CTBPL (C-terminal binding protein-like) in Gallus gallus

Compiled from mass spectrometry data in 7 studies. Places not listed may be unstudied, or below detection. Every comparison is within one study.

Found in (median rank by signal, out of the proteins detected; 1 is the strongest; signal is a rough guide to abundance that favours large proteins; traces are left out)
chondrogenic micromass culture: no. 590 of 5900 (1 study)
DT40 cells: no. 520 of 4100 (1 study)
midbrain: no. 1000 of 5800 (1 study)
liver: no. 1200 of 5300 (1 study)
bursa of Fabricius (Gallus gallus with Reticuloendotheliosis virus): no. 1200 of 5600 (1 study)
embryonic fibroblasts: no. 1500 of 2300 (1 study)

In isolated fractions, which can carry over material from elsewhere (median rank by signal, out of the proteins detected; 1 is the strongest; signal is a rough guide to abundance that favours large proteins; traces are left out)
DT40 cells, chromatin: no. 280 of 4200 (1 study)

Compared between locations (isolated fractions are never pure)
migrasomes (collagen) vs cell body — Gallus gallus embryo cells — 2.6x lower (n=3)
migrasomes (trypsin) vs cell body — Gallus gallus embryo cells — 2.4x lower (n=2)